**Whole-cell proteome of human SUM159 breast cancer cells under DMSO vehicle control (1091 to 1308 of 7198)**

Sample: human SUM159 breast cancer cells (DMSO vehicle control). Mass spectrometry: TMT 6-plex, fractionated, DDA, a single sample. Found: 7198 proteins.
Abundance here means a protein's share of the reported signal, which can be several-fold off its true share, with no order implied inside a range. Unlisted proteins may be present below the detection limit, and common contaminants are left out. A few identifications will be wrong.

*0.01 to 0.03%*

| Gene | Accession | Name |
| --- | --- | --- |
| ACAD9 | Q9H845 | Complex I assembly factor ACAD9, mitochondrial |
| ACADM | Q5T4U5 | Acyl-Coenzyme A dehydrogenase, C-4 to C-12 straight chain, isoform CRA_a |
| ACTL6A | O96019 | Actin-like protein 6A |
| ACTR2 | P61160 | Actin-related protein 2 |
| ADNP | Q9H2P0 | Activity-dependent neuroprotector homeobox protein |
| AGPS | O00116 | Alkyldihydroxyacetonephosphate synthase, peroxisomal |
| AKAP1 | Q92667 | A-kinase anchor protein 1, mitochondrial |
| AKR1A1 | P14550 | Aldo-keto reductase family 1 member A1 |
| AMPD2 | Q01433 | AMP deaminase 2 |
| ANP32E | Q9BTT0 | Acidic leucine-rich nuclear phosphoprotein 32 family member E |
| ANXA3 | P12429 | Annexin A3 |
| AP1G1 | O43747 | AP-1 complex subunit gamma-1 |
| AP1M1 | Q9BXS5 | AP-1 complex subunit mu-1 |
| APMAP | Q9HDC9 | Adipocyte plasma membrane-associated protein |
| AQR | O60306 | RNA helicase aquarius |
| ARGLU1 | Q9NWB6 | Arginine and glutamate-rich protein 1 |
| ARMC8 | Q8IUR7 | Armadillo repeat-containing protein 8 |
| ATP13A1 | Q9HD20 | Endoplasmic reticulum transmembrane helix translocase |
| ATP1B3 | P54709 | Sodium/potassium-transporting ATPase subunit beta-3 |
| ATP5PB | P24539 | ATP synthase peripheral stalk subunit b, mitochondrial |
| ATP5PD | O75947 | ATP synthase peripheral stalk subunit d, mitochondrial |
| ATP6V1B2 | P21281 | V-type proton ATPase subunit B, brain isoform |
| BAZ1A | Q9NRL2 | Bromodomain adjacent to zinc finger domain protein 1A |
| BCAS2 | O75934 | Pre-mRNA-splicing factor SPF27 |
| BCL2L2 | Q92843 | Bcl-2-like protein 2 |
| BLVRB | P30043 | Flavin reductase (NADPH) |
| BRD4 | O60885 | Bromodomain-containing protein 4 |
| C9orf78 | Q9NZ63 | Splicing factor C9orf78 |
| CAPNS1 | A0A0C4DGQ5 | Calpain small subunit 1 |
| CASP1 | P29466 | Caspase-1 |
| CCDC47 | Q96A33 | PAT complex subunit CCDC47 |
| CCDC6 | Q16204 | Coiled-coil domain-containing protein 6 |
| CCNB1 | P14635 | G2/mitotic-specific cyclin-B1 |
| CD109 | Q6YHK3 | CD109 antigen |
| CDK12 | Q9NYV4 | Cyclin-dependent kinase 12 |
| CEP170 | Q5SW79 | Centrosomal protein of 170 kDa |
| CHAF1A | Q13111 | Chromatin assembly factor 1 subunit A |
| CHD1 | O14646 | Chromodomain-helicase-DNA-binding protein 1 |
| CIAPIN1 | Q6FI81 | Anamorsin |
| CLINT1 | Q14677 | Clathrin interactor 1 |
| COPS4 | Q9BT78 | COP9 signalosome complex subunit 4 |
| CPNE1 | B0QZ18 | Copine-1 |
| CRYZ | Q08257 | Quinone oxidoreductase |
| CSNK2A2 | P19784 | Casein kinase II subunit alpha' |
| CSTF2 | E7EWR4 | Cleavage stimulation factor subunit 2 |
| CSTF3 | Q12996 | Cleavage stimulation factor subunit 3 |
| CTNNB1 | P35222 | Catenin beta-1 |
| CUL2 | Q13617 | Cullin-2 |
| CUL3 | Q13618 | Cullin-3 |
| DDX19A | Q9NUU7 | ATP-dependent RNA helicase DDX19A |
| DHX36 | Q9H2U1 | ATP-dependent DNA/RNA helicase DHX36 |
| DIDO1 | Q9BTC0 | Death-inducer obliterator 1 |
| DSTN | P60981 | Destrin |
| DYNC1I2 | Q13409 | Cytoplasmic dynein 1 intermediate chain 2 |
| EDC4 | Q6P2E9 | Enhancer of mRNA-decapping protein 4 |
| EFHD2 | Q96C19 | EF-hand domain-containing protein D2 |
| EIF2AK2 | P19525 | Interferon-induced, double-stranded RNA-activated protein kinase |
| EIF3M | Q7L2H7 | Eukaryotic translation initiation factor 3 subunit M |
| EIF4A2 | Q14240 | Eukaryotic initiation factor 4A-II |
| ELAC2 | Q9BQ52 | Zinc phosphodiesterase ELAC protein 2 |
| ELAVL1 | Q15717 | ELAV-like protein 1 |
| ELOB | Q15370 | Elongin-B |
| ELP1 | O95163 | Elongator complex protein 1 |
| EMC1 | Q8N766 | ER membrane protein complex subunit 1 |
| EPS15 | P42566 | Epidermal growth factor receptor substrate 15 |
| ERLIN1 | O75477 | Erlin-1 |
| ERP44 | Q9BS26 | Endoplasmic reticulum resident protein 44 |
| EXOC4 | Q96A65 | Exocyst complex component 4 |
| FAF1 | Q9UNN5 | FAS-associated factor 1 |
| FANCI | Q9NVI1 | Fanconi anemia group I protein |
| FKBP15 | A0A0A0MT60 | Peptidylprolyl isomerase |
| FKBP3 | Q00688 | Peptidyl-prolyl cis-trans isomerase FKBP3 |
| FMR1 | Q06787 | Fragile X messenger ribonucleoprotein 1 |
| GCC2 | Q8IWJ2 | GRIP and coiled-coil domain-containing protein 2 |
| GDI1 | P31150 | Rab GDP dissociation inhibitor alpha |
| GGCT | O75223 | Gamma-glutamylcyclotransferase |
| GNPAT | O15228 | Dihydroxyacetone phosphate acyltransferase |
| GOT1 | P17174 | Aspartate aminotransferase, cytoplasmic |
| GPKOW | Q92917 | G-patch domain and KOW motifs-containing protein |
| GSS | P48637 | Glutathione synthetase |
| GTF3C1 | Q12789 | General transcription factor 3C polypeptide 1 |
| H0YHG0 | H0YHG0 | DnaJ homolog subfamily C member 14 |
| H3-7 | Q5TEC6 | Histone H3-7 |
| HDGFL2 | Q7Z4V5 | Hepatoma-derived growth factor-related protein 2 |
| HIP1R | O75146 | Huntingtin-interacting protein 1-related protein |
| HM13 | Q8TCT9 | Signal peptide peptidase |
| HMGA1 | P17096 | High mobility group protein HMG-I/HMG-Y |
| IDH2 | P48735 | Isocitrate dehydrogenase [NADP], mitochondrial |
| IDH3B | A0A087WZN1 | Isocitrate dehydrogenase |
| ILF2 | Q12905 | Interleukin enhancer-binding factor 2 |
| ILK | A0A0A0MTH3 | Integrin-linked protein kinase |
| INF2 | Q27J81 | Inverted formin-2 |
| IRX2 | Q9BZI1 | Iroquois-class homeodomain protein IRX-2 |
| ITGA2 | P17301 | Integrin alpha-2 |
| KIAA1671 | Q9BY89 | Uncharacterized protein KIAA1671 |
| KIF1B | O60333 | Kinesin-like protein KIF1B |
| KIF21A | Q7Z4S6 | Kinesin-like protein KIF21A |
| KIF4A | O95239 | Chromosome-associated kinesin KIF4A |
| KPNA3 | O00505 | Importin subunit alpha-4 |
| MAOA | P21397 | Amine oxidase [flavin-containing] A |
| MCAM | P43121 | Cell surface glycoprotein MUC18 |
| ME2 | P23368 | NAD-dependent malic enzyme, mitochondrial |
| MIPEP | Q99797 | Mitochondrial intermediate peptidase |
| MME | P08473 | Neprilysin |
| MRE11A | F8W7U8 | Double-strand break repair protein MRE11 |
| MRPL39 | Q9NYK5 | Large ribosomal subunit protein mL39 |
| MRPS22 | P82650 | Small ribosomal subunit protein mS22 |
| MRPS31 | Q92665 | Small ribosomal subunit protein mS31 |
| MRPS9 | P82933 | Small ribosomal subunit protein uS9m |
| MSH6 | P52701 | DNA mismatch repair protein Msh6 |
| MTHFD1L | B7ZM99 | MTHFD1L protein |
| MYO9B | M0R0P8 | Unconventional myosin-IXb |
| NAA25 | Q14CX7 | N-alpha-acetyltransferase 25, NatB auxiliary subunit |
| NAA50 | Q9GZZ1 | N-alpha-acetyltransferase 50 |
| NAE1 | Q13564 | NEDD8-activating enzyme E1 regulatory subunit |
| NAP1L4 | Q99733 | Nucleosome assembly protein 1-like 4 |
| NCAPH | Q15003 | Condensin complex subunit 2 |
| NDUFB10 | O96000 | NADH dehydrogenase [ubiquinone] 1 beta subcomplex subunit 10 |
| NEDD8-MDP1 | E9PL57 | NEDD8-MDP1 readthrough |
| NFKB1 | P19838 | Nuclear factor NF-kappa-B p105 subunit |
| NFKB2 | Q00653 | Nuclear factor NF-kappa-B p100 subunit |
| NIT2 | Q9NQR4 | Omega-amidase NIT2 |
| NOL8 | Q76FK4 | Nucleolar protein 8 |
| NRD1 | B1AKJ5 | Nardilysin |
| NUCB2 | A0A087WSV8 | Nucleobindin 2, isoform CRA_b |
| NUDCD1 | Q96RS6 | NudC domain-containing protein 1 |
| NUDT5 | Q9UKK9 | ADP-sugar pyrophosphatase |
| NUP50 | Q9UKX7 | Nuclear pore complex protein Nup50 |
| NUP54 | Q7Z3B4 | Nucleoporin p54 |
| OXCT1 | P55809 | Succinyl-CoA:3-ketoacid coenzyme A transferase 1, mitochondrial |
| OXSR1 | O95747 | Serine/threonine-protein kinase OSR1 |
| PALLD | Q8WX93 | Palladin |
| PBK | Q96KB5 | Lymphokine-activated killer T-cell-originated protein kinase |
| PCBP2 | Q15366 | Poly(rC)-binding protein 2 |
| PCM1 | Q15154 | Pericentriolar material 1 protein |
| PCMT1 | H7BY58 | Protein-L-isoaspartate O-methyltransferase |
| PFDN2 | Q9UHV9 | Prefoldin subunit 2 |
| PGM3 | O95394 | Phosphoacetylglucosamine mutase |
| POLA1 | A6NMQ1 | DNA polymerase |
| POLR1B | Q9H9Y6 | DNA-directed RNA polymerase I subunit RPA2 |
| PPIE | Q9UNP9 | Peptidyl-prolyl cis-trans isomerase E |
| PPP1R7 | Q15435 | Protein phosphatase 1 regulatory subunit 7 |
| PPP6R3 | Q5H9R7 | Serine/threonine-protein phosphatase 6 regulatory subunit 3 |
| PRKAA1 | Q13131 | 5'-AMP-activated protein kinase catalytic subunit alpha-1 |
| PRPF3 | O43395 | U4/U6 small nuclear ribonucleoprotein Prp3 |
| PSMD14 | O00487 | 26S proteasome non-ATPase regulatory subunit 14 |
| PSMD5 | Q16401 | 26S proteasome non-ATPase regulatory subunit 5 |
| PSMD8 | P48556 | 26S proteasome non-ATPase regulatory subunit 8 |
| PTPN23 | Q9H3S7 | Tyrosine-protein phosphatase non-receptor type 23 |
| PUM1 | Q14671 | Pumilio homolog 1 |
| PUS1 | Q9Y606 | Pseudouridylate synthase 1 homolog |
| PWP2 | A0A0B4J2E5 | Uncharacterized protein |
| RAB11B | Q15907 | Ras-related protein Rab-11B |
| RAB14 | P61106 | Ras-related protein Rab-14 |
| RACGAP1 | Q9H0H5 | Rac GTPase-activating protein 1 |
| RANGAP1 | P46060 | Ran GTPase-activating protein 1 |
| RAP1B | P61224 | Ras-related protein Rap-1b |
| RAPH1 | Q70E73 | Ras-associated and pleckstrin homology domains-containing protein 1 |
| RBBP4 | Q09028 | Histone-binding protein RBBP4 |
| RBBP7 | Q16576 | Histone-binding protein RBBP7 |
| RBM10 | P98175 | RNA-binding protein 10 |
| RBM34 | P42696 | RNA-binding protein 34 |
| REXO4 | Q9GZR2 | RNA exonuclease 4 |
| RFC1 | P35251 | Replication factor C subunit 1 |
| RNF40 | H3BP71 | E3 ubiquitin-protein ligase BRE1B |
| RO60 | P10155 | RNA-binding protein RO60 |
| ROCK1 | Q13464 | Rho-associated protein kinase 1 |
| RPL18A | Q02543 | Large ribosomal subunit protein eL20 |
| RPL34 | P49207 | Large ribosomal subunit protein eL34 |
| RPL37A | P61513 | Large ribosomal subunit protein eL43 |
| RPL9 | E7ESE0 | 60S ribosomal protein L9 |
| RPS24 | P62847 | Small ribosomal subunit protein eS24 |
| RRP1 | P56182 | Ribosomal RNA processing protein 1 homolog A |
| RRP15 | Q9Y3B9 | RRP15-like protein |
| RTF1 | Q92541 | RNA polymerase-associated protein RTF1 homolog |
| S100A13 | Q99584 | Protein S100-A13 |
| SACS | Q9NZJ4 | Sacsin |
| SAMHD1 | Q9Y3Z3 | Deoxynucleoside triphosphate triphosphohydrolase SAMHD1 |
| SCP2 | P22307 | Sterol carrier protein 2 |
| SERPINB5 | P36952 | Serpin B5 |
| SFXN1 | Q9H9B4 | Sideroflexin-1 |
| SGTA | O43765 | Small glutamine-rich tetratricopeptide repeat-containing protein alpha |
| SMAP | O00193 | Small acidic protein |
| SNRPA1 | P09661 | U2 small nuclear ribonucleoprotein A' |
| SNX5 | Q9Y5X3 | Sorting nexin-5 |
| SPCS2 | E9PI68 | Signal peptidase complex subunit 2 |
| SRFBP1 | Q8NEF9 | Serum response factor-binding protein 1 |
| SRSF11 | Q05519 | Serine/arginine-rich splicing factor 11 |
| STOML2 | Q9UJZ1 | Stomatin-like protein 2, mitochondrial |
| SUGP2 | M0R2Z9 | SURP and G-patch domain-containing protein 2 |
| SUN1 | O94901 | SUN domain-containing protein 1 |
| TARDBP | Q13148 | TAR DNA-binding protein 43 |
| TGOLN2 | O43493 | Trans-Golgi network integral membrane protein 2 |
| THOC1 | A0A087WWS1 | THO complex subunit 1 |
| TJP2 | A0A1B0GTW1 | Tight junction protein ZO-2 |
| TMEM214 | Q6NUQ4 | Transmembrane protein 214 |
| TMF1 | P82094 | TATA element modulatory factor |
| TOMM40 | O96008 | Mitochondrial import receptor subunit TOM40 homolog |
| TRMT5 | Q32P41 | tRNA (guanine(37)-N(1))-methyltransferase |
| UBE2N | P61088 | Ubiquitin-conjugating enzyme E2 N |
| UBE3A | Q05086 | Ubiquitin-protein ligase E3A |
| UBR5 | O95071 | E3 ubiquitin-protein ligase UBR5 |
| UNC45A | Q9H3U1 | Protein unc-45 homolog A |
| UQCRB | P14927 | Cytochrome b-c1 complex subunit 7 |
| UQCRFS1 | P47985 | Cytochrome b-c1 complex subunit Rieske, mitochondrial |
| USP10 | Q14694 | Ubiquitin carboxyl-terminal hydrolase 10 |
| USP24 | Q9UPU5 | Ubiquitin carboxyl-terminal hydrolase 24 |
| VWA8 | A3KMH1 | von Willebrand factor A domain-containing protein 8 |
| WBP11 | Q9Y2W2 | WW domain-binding protein 11 |
| WDHD1 | O75717 | WD repeat and HMG-box DNA-binding protein 1 |
| WDR75 | Q8IWA0 | WD repeat-containing protein 75 |
| XAB2 | Q9HCS7 | Pre-mRNA-splicing factor SYF1 |
| YTHDF2 | Q9Y5A9 | YTH domain-containing family protein 2 |
| ZC3H11A | O75152 | Zinc finger CCCH domain-containing protein 11A |
| ZC3H14 | Q6PJT7 | Zinc finger CCCH domain-containing protein 14 |
| ZMPSTE24 | O75844 | CAAX prenyl protease 1 homolog |
| ZNF622 | Q969S3 | Cytoplasmic 60S subunit biogenesis factor ZNF622 |
| ZPR1 | O75312 | Zinc finger protein ZPR1 |